== EXPA6 (Expansin-A6) in Arabidopsis thaliana ==

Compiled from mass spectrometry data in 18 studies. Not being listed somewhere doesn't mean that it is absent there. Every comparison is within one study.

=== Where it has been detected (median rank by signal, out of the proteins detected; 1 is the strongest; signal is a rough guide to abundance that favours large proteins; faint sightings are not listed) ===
• shoot | rank 960 of 4400 (3 studies, 880 to 1700)
• seedling | rank 2200 of 5300 (4 studies, 710 to 3800)
• whole plant | rank 2100 of 4600 (3 studies, 2100 to 6300)
• leaf epidermis (Arabidopsis thaliana with Fusarium graminearum) | rank 2500 of 3600 (1 study)

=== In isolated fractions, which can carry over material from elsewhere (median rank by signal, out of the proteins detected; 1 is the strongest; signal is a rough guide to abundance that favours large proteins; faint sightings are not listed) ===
• leaf, cell wall | rank 200 of 2300 (1 study)
• rosette, apoplast | rank 130 of 820 (1 study)
• inflorescence, nuclei-enriched extract | rank 460 of 3200 (1 study)

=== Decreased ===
• cold acclimation vs non-acclimated — apoplastic cell wall-associated proteins extracted with CaCl2 from rosettes of Arabidopsis thaliana accession Col-0 — 1.9x (n=4)
• Cvi-0 vs Col-0, freshly harvested seeds, monosomal fraction — seeds of Arabidopsis thaliana accession Cvi-0 vs seeds of Arabidopsis thaliana accession Col-0 — quantified only in Col FH mono (n=3)
• 150 mM NaCl for 2 days vs untreated, in Col-0 — seedlings of Arabidopsis thaliana Col-0 — 3.9x (n=3)
• cycloheximide (24 h) vs no cycloheximide (24 h), wild type — 15-day-old Arabidopsis thaliana Col-0 seedlings grown on MS agar with 1% sucrose — 1.7x (n=5)

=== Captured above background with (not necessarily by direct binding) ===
• FUL-GFP pull-down vs control anti-GFP IP without FUL-GFP — anti-GFP immunoprecipitates from nuclei of inflorescence meristems of Arabidopsis thaliana 35S:AP1-GR ap1 cal plants — quantified only in IM FUL-GFP IP (n=2)
• FUL-GFP pull-down vs control anti-GFP IP without FUL-GFP — anti-GFP immunoprecipitates from nuclei of stage 12-16 pistils of Arabidopsis thaliana — quantified only in Pistil FUL-GFP IP (n=3)
• AtGRP7 RNA bait pull-down vs empty beads — AtGRP7 RNA-bait pull-downs from nuclear protein extract of Arabidopsis thaliana seedlings vs empty-bead pull-downs from nuclear protein extract of Arabidopsis thaliana seedlings — 7.5x (n=4)